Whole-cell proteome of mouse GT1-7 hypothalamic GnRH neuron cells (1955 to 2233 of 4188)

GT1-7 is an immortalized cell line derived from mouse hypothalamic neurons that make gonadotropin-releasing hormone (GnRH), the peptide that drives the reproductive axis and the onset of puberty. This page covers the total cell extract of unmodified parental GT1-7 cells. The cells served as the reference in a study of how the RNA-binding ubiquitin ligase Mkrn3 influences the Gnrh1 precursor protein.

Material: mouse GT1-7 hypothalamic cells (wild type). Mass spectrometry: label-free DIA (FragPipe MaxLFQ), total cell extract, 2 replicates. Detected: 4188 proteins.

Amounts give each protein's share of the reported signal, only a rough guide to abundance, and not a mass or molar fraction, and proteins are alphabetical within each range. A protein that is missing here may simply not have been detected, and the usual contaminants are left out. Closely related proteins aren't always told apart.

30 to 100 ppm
gene	accession
Abcb7	Q61102
Abcg2	Q7TMS5
Acads	Q07417
Acot8	P58137
Acox3	Q9EPL9
Acsl4	Q9QUJ7
Actr1a	P61164
Adprh	P54923
Aldh4a1	Q8CHT0
Ampd2	Q9DBT5
Ap1m1	P35585
Ap3b1	Q9Z1T1
Apex1	P28352
Aplp2	Q06335
Appl1	Q8K3H0
Aqr	Q8CFQ3
Arfgap1	Q9EPJ9
Arhgap1	Q5FWK3
Arl2	Q9D0J4
Arpp19	P56212
Ass1	P16460
Bag2	Q91YN9
Bckdhb	Q6P3A8
Bcl2l13	P59017
Brd2	Q7JJ13
Brix1	Q9DCA5
Bst2	Q8R2Q8
Capns1	O88456
Cars1	Q9ER72
Casp3	P70677
Cbr2	P08074
Cbr3	Q8K354
Ccdc12	Q8R344
Cdk11b	P24788
Cdk2	P97377
Cdkn2aip	Q8BI72
Cebpzos	Q8BTE5
Cfdp1	O88271
Chaf1a	Q9QWF0
Chp1	P61022
Ckap5	A2AGT5
Clpb	Q60649
Cmpk1	Q9DBP5
Comtd1	Q8BIG7
Cops3	O88543
Cpne1	Q8C166
Cpsf3	Q9QXK7
Cpsf4	Q8BQZ5
Crat	P47934
Crkl	P47941
Crot	Q9DC50
Csde1	Q91W50
Csrp2	P97314
Ctr9	Q62018
Cwc27	Q3TKY6
Cyb5a	P56395
Dbt	P53395
Ddx18	Q8K363
Ddx19a	Q61655
Ddx41	Q91VN6
Ddx46	Q569Z5
Ddx50	Q99MJ9
Decr2	Q9WV68
Dmd	P11531
Dnajc8	Q6NZB0
Dock7	Q8R1A4
Dynll2	Q9D0M5
Echdc1	Q9D9V3
Eif2a	Q8BJW6
Eif4g2	Q62448
Eps15l1	Q60902
Erlin1	Q91X78
Ermp1	Q3UVK0
Exoc5	Q3TPX4
Exoc6	Q8R313
Exosc10	P56960
Exosc5	Q9CRA8
Exosc6	Q8BTW3
Fam234a	Q8C0Z1
Fam50a	Q9WV03
Fras1	Q80T14
FRRS1	Q8K385
Fut11	Q8BHC9
Fyco1	Q8VDC1
Gabarapl2	P60521
Galk1	Q9R0N0
Gipc1	Q9Z0G0
Gm2a	Q60648
Gmfb	Q9CQI3
Gnl1	P36916
Gpc1	Q9QZF2
Gpkow	Q56A08
Gss	P51855
Gstm1	P10649
Gtpbp4	Q99ME9
Hdac6	Q9Z2V5
Ipo7	Q9EPL8
Irgm1	Q60766
Itga7	Q61738
Itsn1	Q9Z0R4
Iws1	Q8C1D8
Jam3	Q9D8B7
Jund	P15066
Kank2	Q8BX02
Kat7	Q5SVQ0
Lclat1	Q3UN02
Lnpk	Q7TQ95
Lpcat3	Q91V01
Lsg1	Q3UM18
Macf1	Q9QXZ0
Man2a1	P27046
Man2b1	O09159
Map1b	P14873
Mat2a	Q3THS6
Mcmbp	Q8R3C0
Metap2	O08663
Mfap1a	C0HKD8
Mff	Q6PCP5
Mfsd1	Q9DC37
Mfsd10	Q9D2V8
Mpdz	Q8VBX6
Mrfap1	Q9CQL7
Mrpl13	Q9D1P0
Mrpl14	Q9D1I6
Mrpl17	Q9D8P4
Mrpl22	Q8BU88
Mrpl50	Q8VDT9
Mrpl51	Q9CPY1
Mrpl9	Q99N94
Mrps11	Q9DCA2
Mrps2	Q924T2
Mrps7	Q80X85
Mrps9	Q9D7N3
Mrto4	Q9D0I8
Mtx2	O88441
Nae1	Q8VBW6
Nampt	Q99KQ4
Ncapd2	Q8K2Z4
Ncbp3	Q8BZR9
Nckap1	P28660
Ndufa11	Q9D8B4
Ndufa3	Q9CQ91
Ndufa7	Q9Z1P6
Nedd4	P46935
Nherf1	P70441
Niban2	Q8R1F1
Nkap	Q9D0F4
Nol6	Q8R5K4
Nploc4	P60670
Npnt	Q91V88
Nras	P08556
Nsd2	Q8BVE8
Nufip2	Q5F2E7
Nup160	Q9Z0W3
Nup37	Q9CWU9
Osbpl8	B9EJ86
Oxa1l	Q8BGA9
Oxnad1	Q8VE38
Palld	Q9ET54
Parn	Q8VDG3
Pbrm1	Q8BSQ9
Pcnp	Q6P8I4
Pdcd10	Q8VE70
Pdcd11	Q6NS46
Pde12	Q3TIU4
Pdlim4	P70271
Pdpr	Q7TSQ8
Pex14	Q9R0A0
Pfdn1	Q9CWM4
Pfkl	P12382
Pfn2	Q9JJV2
Phf6	Q9D4J7
Pkn1	P70268
Plk1	Q07832
Plpbp	Q9Z2Y8
Pnkp	Q9JLV6
Pnp	P23492
Pogz	Q8BZH4
Polr2c	P97760
Polr2e	Q80UW8
Pom121	Q8K3Z9
Pomgnt1	Q91X88
Ppfibp1	Q8C8U0
Ppig	A2AR02
Ppil4	Q9CXG3
Ppp1r10	Q80W00
Ppp1r12a	Q9DBR7
Ppp2r1b	Q7TNP2
Ppp2r5a	Q6PD03
Ppt1	O88531
Ppwd1	Q8CEC6
Prc1	Q99K43
Prep	Q9QUR6
Prkacb	P68181
Prkg1	P0C605
Prpsap1	Q9D0M1
Prrc1	Q3UPH1
Ptcd3	Q14C51
Ptpa	P58389
Pygb	Q8CI94
Rab5b	P61021
Rabac1	Q9Z0S9
Rala	P63321
Rbbp6	P97868
Rbfox2	Q8BP71
Rbm10	Q99KG3
Rbpj	P31266
Rhob	P62746
Rmdn3	Q3UJU9
Rnh1	Q91VI7
Rpf2	Q9JJ80
Rprd1b	Q9CSU0
Rps27l	Q6ZWY3
Rps6ka3	P18654
Rraga	Q80X95
Rrp12	Q6P5B0
Scamp2	Q9ERN0
Scfd2	Q8BTY8
Sec23b	Q9D662
Sec31a	Q3UPL0
Sel1l	Q9Z2G6
Sh3bgrl	Q9JJU8
Skic8	Q9ERF3
Slc12a9	Q99MR3
Slc16a1	P53986
Slc35b2	Q91ZN5
Slc5a3	Q9JKZ2
Sltm	Q8CH25
Smap	Q9R0P4
Smarca4	Q3TKT4
Smpd4	Q6ZPR5
Snip1	Q8BIZ6
Snta1	Q61234
Snx6	Q6P8X1
Sp1	O89090
Specc1	Q5SXY1
Sptlc1	O35704
Srek1	Q8BZX4
Srpk2	O54781
Stam	P70297
Stx18	Q8VDS8
Sugt1	Q9CX34
Sun2	Q8BJS4
Sympk	Q80X82
Synj1	Q8CHC4
Tars1	Q9D0R2
Tars3	Q8BLY2
Tbl3	Q8C4J7
Tead1	P30051
Thbs3	Q05895
Thoc1	Q8R3N6
Thoc2	B1AZI6
Tmem106b	Q80X71
Tmtc3	Q8BRH0
Tor1aip2	Q8BYU6
Trappc3	O55013
Triap1	Q9D8Z2
Trmt6	Q8CE96
Tsen34	Q8BMZ5
Tsn	Q62348
Tuba1c	P68373
Txn2	P97493
Txndc15	Q6P6J9
Uba3	Q8C878
Ube2m	P61082
Ubxn1	Q922Y1
Ubxn7	Q6P5G6
Vamp7	P70280
Vkorc1l1	Q6TEK5
Vps28	Q9D1C8
Wars1	P32921
Wdr12	Q9JJA4
Wdr3	Q8BHB4
Wdr33	Q8K4P0
Wdr46	Q9Z0H1
Wiz	O88286
Zc3h14	Q8BJ05
Znf385a	Q8VD12
Zw10	O54692